Outer membrane fraction proteome of late-stage Sporocytophaga myxococcoides cultures [1-314 of 943]

Sporocytophaga myxococcoides is a cellulose-degrading soil bacterium of the Bacteroidetes that moves by gliding motility. Total membranes from late-stage cells grown on filter paper were treated with Triton X-100, and the detergent-insoluble pellet was taken as the outer membrane fraction.

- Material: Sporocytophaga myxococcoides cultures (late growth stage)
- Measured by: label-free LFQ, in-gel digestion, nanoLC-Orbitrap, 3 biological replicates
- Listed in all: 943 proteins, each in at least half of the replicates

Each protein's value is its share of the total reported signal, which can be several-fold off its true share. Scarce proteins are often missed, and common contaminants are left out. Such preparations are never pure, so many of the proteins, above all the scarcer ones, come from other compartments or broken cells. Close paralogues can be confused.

- MYP_3551 (Tail protein): 81000 ppm
- MYP_505 (OmpA-like domain-containing protein): 34000 ppm
- metK (S-adenosylmethionine synthase): 29000 ppm
- MYP_4845 (Transcriptional regulator): 25000 ppm
- MYP_938 (Gliding motility-like protein): 21000 ppm
- MYP_3502 (Uncharacterized protein): 20000 ppm
- MYP_1442 (chorismate mutase): 20000 ppm
- MYP_1657 (Gliding motility-like protein): 17000 ppm
- MYP_935 (Gliding motility-like protein): 15000 ppm
- MYP_539 (Glutamine synthetase): 14000 ppm
- tuf (Elongation factor Tu): 12000 ppm
- MYP_805 (Citrate synthase): 11000 ppm
- MYP_4286 (Glyceraldehyde-3-phosphate dehydrogenase): 11000 ppm
- sucC (Succinate--CoA ligase [ADP-forming] subunit beta): 11000 ppm
- MYP_57 (ATP-dependent Clp protease, ATP-binding subunit): 11000 ppm
- MYP_4815 (UDP-glucuronate decarboxylase): 10000 ppm
- MYP_4704 (Outer membrane protein beta-barrel domain-containing protein): 9500 ppm
- atpD (ATP synthase subunit beta): 9300 ppm
- pgk (Phosphoglycerate kinase): 8500 ppm
- MYP_607 (Phosphate starvation protein PhoH): 8500 ppm
- rpoB (DNA-directed RNA polymerase subunit beta): 8000 ppm
- MYP_1661 (Peptide ABC transporter substrate-binding protein): 7900 ppm
- mdh (Malate dehydrogenase): 7300 ppm
- eno (Enolase): 7000 ppm
- MYP_1253 (Outer membrane protein beta-barrel domain-containing protein): 6800 ppm
- glyA (Serine hydroxymethyltransferase): 6500 ppm
- MYP_705 (Electron transfer flavoprotein alpha/beta-subunit N-terminal domain-containing protein): 6400 ppm
- rpoC (DNA-directed RNA polymerase subunit beta'): 6200 ppm
- groEL (Chaperonin GroEL): 5700 ppm
- MYP_552 (Glutamine synthetase): 5700 ppm
- aroA (3-phosphoshikimate 1-carboxyvinyltransferase): 5600 ppm
- MYP_2344 (Chromosome segregation ATPase): 5200 ppm
- MYP_953 (Outer membrane peptidoglycan-associated lipoprotein): 5100 ppm
- MYP_4245 (beta-glucosidase): 5000 ppm
- MYP_4442 (Fructose-bisphosphate aldolase): 4900 ppm
- MYP_4241 (Uncharacterized protein): 4800 ppm
- fumC (Fumarate hydratase class II): 4700 ppm
- MYP_4816 (UDP-glucose 6-dehydrogenase): 4700 ppm
- MYP_2025 (AraC family transcriptional regulator): 4500 ppm
- MYP_4362 (Membrane protein LemA): 4500 ppm
- rplD (Large ribosomal subunit protein uL4): 4400 ppm
- MYP_504 (Pyruvate dehydrogenase subunit beta): 4100 ppm
- MYP_1448 (succinate dehydrogenase): 4100 ppm
- MYP_4752 (Molybdopterin oxidoreductase): 4100 ppm
- pfkA (ATP-dependent 6-phosphofructokinase): 4100 ppm
- rho (Transcription termination factor Rho): 4000 ppm
- MYP_4758 (CRISPR associated protein Cas6 C-terminal domain-containing protein): 4000 ppm
- rpoA (DNA-directed RNA polymerase subunit alpha): 4000 ppm
- MYP_3723 (Ferritin): 3900 ppm
- MYP_4572 (Peptidyl-prolyl cis-trans isomerase): 3900 ppm
- MYP_109 (Isocitrate dehydrogenase [NADP]): 3800 ppm
- MYP_4440 (Outer membrane integrity protein): 3700 ppm
- atpA (ATP synthase subunit alpha): 3700 ppm
- dnaK (Chaperone protein DnaK): 3700 ppm
- MYP_957 (Pseudouridine synthase): 3700 ppm
- ftsH (ATP-dependent zinc metalloprotease FtsH): 3600 ppm
- MYP_4244 (Uncharacterized protein): 3600 ppm
- MYP_3603 (Uncharacterized protein): 3500 ppm
- MYP_3562 (Uncharacterized protein): 3400 ppm
- MYP_4667 (Acetyltransferase component of pyruvate dehydrogenase complex): 3300 ppm
- MYP_4131 (Isocitrate dehydrogenase): 3300 ppm
- MYP_1331 (Large ribosomal subunit protein uL2): 3300 ppm
- MYP_2694 (Peptidase M3): 3200 ppm
- MYP_3127 (Type 2A encapsulin shell protein SrpI-like domain-containing protein): 3200 ppm
- MYP_2255 (D-3-phosphoglycerate dehydrogenase): 3200 ppm
- MYP_759 (Transketolase): 3100 ppm
- MYP_3810 (Pyruvate kinase): 3100 ppm
- rplK (Large ribosomal subunit protein uL11): 3100 ppm
- MYP_1971 (acetyl-CoA C-acyltransferase): 3100 ppm
- rplY (Large ribosomal subunit protein bL25): 3100 ppm
- MYP_1809 (2-isopropylmalate synthase): 2900 ppm
- MYP_2457 (Ragb/susd domain protein): 2900 ppm
- MYP_74 (Outer membrane protein beta-barrel domain-containing protein): 2900 ppm
- MYP_4763 (Aconitate hydratase A): 2900 ppm
- rpsB (Small ribosomal subunit protein uS2): 2800 ppm
- MYP_260 (HTH cro/C1-type domain-containing protein): 2800 ppm
- MYP_758 (Transketolase): 2800 ppm
- rpsG (Small ribosomal subunit protein uS7): 2800 ppm
- metE (5-methyltetrahydropteroyltriglutamate--homocysteine methyltransferase): 2800 ppm
- MYP_1176 (argininosuccinate synthase): 2800 ppm
- rplA (Large ribosomal subunit protein uL1): 2700 ppm
- MYP_1447 (Succinate dehydrogenase/fumarate reductase, Fe-S protein subunit): 2700 ppm
- MYP_4811 (Glucose-1-phosphate thymidylyltransferase): 2700 ppm
- ilvC (Ketol-acid reductoisomerase (NADP(+))): 2700 ppm
- MYP_4813 (dTDP-glucose 4,6-dehydratase): 2700 ppm
- MYP_4029 (Uncharacterized protein): 2700 ppm
- asd (Aspartate-semialdehyde dehydrogenase): 2600 ppm
- guaB (Inosine-5'-monophosphate dehydrogenase): 2500 ppm
- MYP_232 (Thioredoxin peroxidase): 2500 ppm
- pyrG (CTP synthase): 2500 ppm
- rplC (Large ribosomal subunit protein uL3): 2500 ppm
- queA (S-adenosylmethionine:tRNA ribosyltransferase-isomerase): 2400 ppm
- MYP_1856 (Glutamate synthase [NADPH] large chain): 2400 ppm
- MYP_4326 (Phosphosulfolactate synthase): 2400 ppm
- MYP_3540 (Phosphoenolpyruvate carboxylase): 2400 ppm
- MYP_1972 (Acyl-CoA dehydrogenase): 2400 ppm
- rplE (Large ribosomal subunit protein uL5): 2300 ppm
- clpB (Chaperone protein ClpB): 2300 ppm
- MYP_4004 (Aldehyde dehydrogenase): 2300 ppm
- mreB (Cell shape-determining protein MreB): 2200 ppm
- MYP_4569 (ATPase AAA): 2200 ppm
- MYP_4446 (Carbamoyl-phosphate synthase large chain): 2100 ppm
- MYP_992 (aldehyde dehydrogenase (NAD(+))): 2100 ppm
- MYP_1956 (Probable Peroxiredoxin): 2100 ppm
- rpsC (Small ribosomal subunit protein uS3): 2100 ppm
- MYP_2043 (Dihydrolipoyllysine-residue succinyltransferase component of 2-oxoglutarate dehydrogenase complex): 2100 ppm
- leuB (3-isopropylmalate dehydrogenase): 2100 ppm
- dapB (4-hydroxy-tetrahydrodipicolinate reductase): 2100 ppm
- MYP_4697 (Uncharacterized protein): 2100 ppm
- rplI (Large ribosomal subunit protein bL9): 2000 ppm
- rplV (Large ribosomal subunit protein uL22): 2000 ppm
- MYP_39 (Aminotransferase): 1900 ppm
- MYP_4833 (DUF6089 domain-containing protein): 1900 ppm
- MYP_925 (DUF3575 domain-containing protein): 1900 ppm
- rplQ (Large ribosomal subunit protein bL17): 1900 ppm
- MYP_1192 (Cystathionine beta-synthase): 1900 ppm
- MYP_4452 (Uncharacterized protein): 1900 ppm
- rplM (Large ribosomal subunit protein uL13): 1800 ppm
- rpsD (Small ribosomal subunit protein uS4): 1800 ppm
- MYP_2334 (Chromosome partitioning protein ParA): 1700 ppm
- sucD (Succinate--CoA ligase [ADP-forming] subunit alpha): 1700 ppm
- MYP_1181 (Threonine synthase): 1700 ppm
- fabZ (Multifunctional fusion protein): 1700 ppm
- MYP_767 (Uncharacterized protein): 1700 ppm
- MYP_1857 (Glutamate synthase (NADH) small subunit): 1700 ppm
- rnr (Ribonuclease R): 1700 ppm
- ahcY (Adenosylhomocysteinase): 1700 ppm
- MYP_4242 (Uncharacterized protein): 1600 ppm
- MYP_3559 (Uncharacterized protein): 1600 ppm
- MYP_3725 (Cell envelope biogenesis protein OmpA): 1600 ppm
- MYP_1814 (Acetolactate synthase): 1600 ppm
- MYP_148 (Alginate export domain-containing protein): 1600 ppm
- MYP_3807 (3-oxoacyl-[acyl-carrier-protein] synthase 2): 1600 ppm
- MYP_1257 (Delta-aminolevulinic acid dehydratase): 1600 ppm
- MYP_1970 (3-hydroxyacyl-CoA dehydrogenase): 1500 ppm
- MYP_284 (Amidophosphoribosyltransferase): 1500 ppm
- rplS (Large ribosomal subunit protein bL19): 1500 ppm
- tpiA (Triosephosphate isomerase): 1500 ppm
- nusA (Transcription termination/antitermination protein NusA): 1500 ppm
- MYP_1051 (Uncharacterized protein): 1500 ppm
- MYP_576 (Polyphosphate kinase): 1500 ppm
- fusA (Elongation factor G): 1500 ppm
- MYP_1760 (peptidylprolyl isomerase): 1500 ppm
- MYP_1170 (Acetylornithine deacetylase): 1500 ppm
- MYP_937 (Gliding motility-like protein): 1500 ppm
- pgi (Glucose-6-phosphate isomerase): 1400 ppm
- purL (Phosphoribosylformylglycinamidine synthase): 1400 ppm
- MYP_4462 (ATPase BadF/BadG/BcrA/BcrD type domain-containing protein): 1400 ppm
- fabV (Enoyl-[acyl-carrier-protein] reductase [NADH]): 1400 ppm
- MYP_327 (Endoglucanase): 1400 ppm
- MYP_19 (branched-chain-amino-acid transaminase): 1400 ppm
- MYP_2335 (Chromosome partitioning protein ParB): 1400 ppm
- asnS (Asparagine--tRNA ligase): 1400 ppm
- rny (Ribonuclease Y): 1400 ppm
- lon (Lon protease): 1400 ppm
- MYP_3522 (DNA topoisomerase (ATP-hydrolyzing)): 1400 ppm
- aspS (Aspartate--tRNA ligase): 1400 ppm
- MYP_1807 (Magnesium chelatase subunit ChlI): 1400 ppm
- MYP_4459 (Periplasmic chaperone PpiD): 1300 ppm
- MYP_563 (Exoglucanase B): 1300 ppm
- infC (Translation initiation factor IF-3): 1300 ppm
- MYP_147 (Nitrate ABC transporter): 1300 ppm
- purA (Adenylosuccinate synthetase): 1300 ppm
- gmd (GDP-mannose 4,6-dehydratase): 1300 ppm
- MYP_1068 (dTDP-4-dehydrorhamnose reductase): 1300 ppm
- MYP_3686 (Dihydrolipoamide acetyltransferase component of pyruvate dehydrogenase complex): 1300 ppm
- gpmI (2,3-bisphosphoglycerate-independent phosphoglycerate mutase): 1300 ppm
- MYP_4853 (Type IX secretion system protein PorV domain-containing protein): 1300 ppm
- glyQS (Glycine--tRNA ligase): 1300 ppm
- metG (Methionine--tRNA ligase): 1300 ppm
- MYP_1324 (30S ribosomal protein S12): 1300 ppm
- adk (Adenylate kinase): 1300 ppm
- aroC (Chorismate synthase): 1300 ppm
- recA (Protein RecA): 1300 ppm
- MYP_2045 (Dihydrolipoyl dehydrogenase): 1300 ppm
- ffh (Signal recognition particle protein): 1300 ppm
- lysS (Lysine--tRNA ligase): 1200 ppm
- atpE (ATP synthase subunit c): 1200 ppm
- MYP_2197 (Pyridoxal phosphate biosynthesis protein): 1200 ppm
- secD (Multifunctional fusion protein): 1200 ppm
- MYP_760 (Glycogen synthase, glycosyltransferase family 3 protein): 1200 ppm
- MYP_934 (Bacteroidetes-specific membrane protein): 1200 ppm
- MYP_1193 (Pyruvate carboxylase): 1200 ppm
- MYP_2253 (Phosphoglucomutase): 1200 ppm
- rplT (Large ribosomal subunit protein bL20): 1200 ppm
- secA (Protein translocase subunit SecA): 1200 ppm
- plsX (Phosphate acyltransferase): 1200 ppm
- MYP_470 (Alpha-glucan phosphorylase): 1100 ppm
- ilvD (Dihydroxy-acid dehydratase): 1100 ppm
- MYP_3800 (Dipeptidyl-peptidase): 1100 ppm
- rpsE (Small ribosomal subunit protein uS5): 1100 ppm
- MYP_1570 (Mucoidy inhibitor MuiA family protein): 1100 ppm
- MYP_969 (Malic enzyme): 1100 ppm
- MYP_1315 (RNA polymerase sigma-24 factor): 1100 ppm
- MYP_3552 (Phage tail protein): 1100 ppm
- MYP_4764 (Aconitate hydratase): 1100 ppm
- purH (Bifunctional purine biosynthesis protein PurH): 1000 ppm
- MYP_2236 (Methionine synthase): 1000 ppm
- MYP_538 (Secretion system C-terminal sorting domain-containing protein): 1000 ppm
- thrS (Threonine--tRNA ligase): 1000 ppm
- MYP_2256 (phosphoserine transaminase): 1000 ppm
- valS (Valine--tRNA ligase): 1000 ppm
- MYP_4195 (Enoyl-[acyl-carrier-protein] reductase [NADH]): 990 ppm
- MYP_3555 (Contractile injection system tube protein N-terminal domain-containing protein): 980 ppm
- ddl (D-alanine--D-alanine ligase): 970 ppm
- MYP_4674 (Uncharacterized protein): 950 ppm
- gltX (Glutamate--tRNA ligase): 940 ppm
- pdhA (Pyruvate dehydrogenase E1 component subunit alpha): 920 ppm
- MYP_704 (Electron transfer flavoprotein subunit beta): 910 ppm
- MYP_3831 (Peptidyl-prolyl cis-trans isomerase): 910 ppm
- rplJ (Large ribosomal subunit protein uL10): 910 ppm
- MYP_2133 (30S ribosomal protein S1): 900 ppm
- MYP_4830 (Outer membrane protein assembly factor BamA): 890 ppm
- nuoD (NADH-quinone oxidoreductase subunit D): 880 ppm
- MYP_3903 (Decarboxylase): 870 ppm
- rpsJ (Small ribosomal subunit protein uS10): 860 ppm
- MYP_1299 (Peptidase S41): 850 ppm
- MYP_3077 (LmbE family protein): 850 ppm
- MYP_579 (ATPase): 840 ppm
- rpsR (Small ribosomal subunit protein bS18): 830 ppm
- MYP_3930 (Carbamoyl-phosphate-synthetase): 820 ppm
- rpsP (Small ribosomal subunit protein bS16): 820 ppm
- MYP_2320 (Leucine-binding protein domain-containing protein): 820 ppm
- MYP_413 (TonB-dependent receptor plug): 820 ppm
- thrB (Homoserine kinase): 820 ppm
- argH (Argininosuccinate lyase): 810 ppm
- rpsM (Small ribosomal subunit protein uS13): 810 ppm
- MYP_2042 (oxoglutarate dehydrogenase (succinyl-transferring)): 800 ppm
- MYP_1806 (Aldose 1-epimerase): 800 ppm
- trpA (Tryptophan synthase alpha chain): 800 ppm
- rpsH (Small ribosomal subunit protein uS8): 800 ppm
- rplN (Large ribosomal subunit protein uL14): 790 ppm
- rplR (Large ribosomal subunit protein uL18): 790 ppm
- metZ (O-succinylhomoserine sulfhydrylase): 780 ppm
- MYP_1783 (Anthranilate synthase component 1): 770 ppm
- purC (Phosphoribosylaminoimidazole-succinocarboxamide synthase): 770 ppm
- MYP_3701 (Sulfite reductase (NADPH)): 760 ppm
- MYP_3893 (Uncharacterized protein): 750 ppm
- MYP_60 (3-oxoacyl-[acyl-carrier-protein] reductase): 750 ppm
- MYP_3392 (SAM-dependent methyltransferase): 740 ppm
- MYP_1764 (Serine--tRNA ligase): 740 ppm
- surE (5'-nucleotidase SurE): 730 ppm
- guaA (GMP synthase [glutamine-hydrolyzing]): 710 ppm
- MYP_1521 (TonB-dependent receptor): 700 ppm
- polA (DNA polymerase I): 700 ppm
- MYP_4753 (Cytochrome c, mono-and diheme variant): 700 ppm
- MYP_1375 (Hemin receptor): 700 ppm
- prs (Ribose-phosphate pyrophosphokinase): 700 ppm
- MYP_2658 (Glutathione peroxidase): 700 ppm
- MYP_994 (Uncharacterized protein): 690 ppm
- MYP_2646 (DUF349 domain-containing protein): 690 ppm
- MYP_2203 (Biotin carboxylase): 690 ppm
- ileS (Isoleucine--tRNA ligase): 680 ppm
- MYP_1245 (sulfate adenylyltransferase): 680 ppm
- MYP_92 (Thioredoxin domain-containing protein): 670 ppm
- MYP_2894 (DUF5777 domain-containing protein): 660 ppm
- MYP_22 (ABC transporter permease): 660 ppm
- rpsF (Small ribosomal subunit protein bS6): 660 ppm
- clpP (ATP-dependent Clp protease proteolytic subunit): 650 ppm
- MYP_1246 (Sulfate adenylyltransferase subunit 2): 650 ppm
- MYP_2233 (Methylenetetrahydrofolate reductase): 650 ppm
- MYP_1918 (Branched-chain amino acid ABC transporter periplasmic protein): 640 ppm
- hisG (ATP phosphoribosyltransferase): 640 ppm
- pnp (Polyribonucleotide nucleotidyltransferase): 630 ppm
- MYP_1962 (Beta-lactamase class A catalytic domain-containing protein): 630 ppm, detected in 2 of 3
- MYP_977 (Nucleotidyltransferase): 630 ppm
- MYP_63 (UDP-glucose 4-epimerase): 620 ppm
- MYP_2132 (OmpA-like domain-containing protein): 620 ppm
- MYP_4179 (Phenylalanine 4-monooxygenase): 610 ppm
- MYP_1335 (50S ribosomal protein L16): 610 ppm
- MYP_1836 (Acetylornithine deacetylase): 610 ppm
- MYP_3395 (Adenylosuccinate lyase): 600 ppm
- argF' (N-succinylornithine carbamoyltransferase): 600 ppm
- MYP_3030 (Peptidase M3A/M3B catalytic domain-containing protein): 590 ppm
- MYP_2141 (Fis family transcriptional regulator): 590 ppm
- MYP_918 (PhoB family transcriptional regulator): 590 ppm
- MYP_4008 (Putative outer membrane protein): 590 ppm
- MYP_4176 (Tetratricopeptide repeat protein): 580 ppm
- nusB (Transcription antitermination protein NusB): 570 ppm
- MYP_2936 (Long-chain-fatty-acid--CoA ligase): 570 ppm
- MYP_3549 (Pvc16 N-terminal domain-containing protein): 570 ppm
- MYP_31 (Uncharacterized protein): 550 ppm
- MYP_3553 (Conserved hypothetical phage tail region protein): 550 ppm
- smc (Chromosome partition protein Smc): 550 ppm
- MYP_2273 (Transporter): 540 ppm
- tsf (Elongation factor Ts): 540 ppm
- MYP_1364 (DUF4468 domain-containing protein): 540 ppm
- MYP_962 (YicC family protein): 530 ppm
- menB (1,4-dihydroxy-2-naphthoyl-CoA synthase): 530 ppm
- MYP_4542 (Glycosyltransferase): 530 ppm
- MYP_3126 (cysteine desulfurase): 530 ppm
- leuC (3-isopropylmalate dehydratase large subunit): 520 ppm
- carA (Carbamoyl phosphate synthase small chain): 520 ppm
- MYP_192 (Tryptophan halogenase): 520 ppm
- MYP_1241 (Dehydrogenase): 510 ppm
- MYP_920 (Outer membrane efflux protein): 510 ppm
- argS (Arginine--tRNA ligase): 510 ppm
- MYP_3796 (alanine dehydrogenase): 510 ppm
- MYP_3489 (PorV/PorQ family protein): 510 ppm
- MYP_3794 (Chemotaxis protein CheY): 500 ppm
- MYP_2156 (cellulase): 500 ppm
- MYP_1124 (Rrf2 family transcriptional regulator): 500 ppm
- efp (Elongation factor P): 500 ppm
- MYP_1179 (Bifunctional aspartokinase I/homoserine dehydrogenase I): 500 ppm
- MYP_4968 (Endoglucanase): 490 ppm
- MYP_4444 (fructose-bisphosphate aldolase): 490 ppm
- pyrH (Uridylate kinase): 490 ppm
- gatB (Aspartyl/glutamyl-tRNA(Asn/Gln) amidotransferase subunit B): 490 ppm
- MYP_245 (OmpA-like domain-containing protein): 480 ppm
- MYP_4552 (Thioredoxin-like protein): 470 ppm
- MYP_4540 (mannose-1-phosphate guanylyltransferase): 460 ppm
- mltG (Endolytic murein transglycosylase): 460 ppm
- MYP_3560 (Adhesin): 460 ppm
- MYP_4032 (TonB family protein): 460 ppm

A tail-like protein (MYP_3551) is the most abundant, followed by an OmpA-like protein, with several gliding motility-like proteins and outer membrane beta-barrel proteins also high. Cytoplasmic enzymes such as S-adenosylmethionine synthase, glutamine synthetase and elongation factor Tu are also abundant, so this insoluble pellet collects more than outer membrane.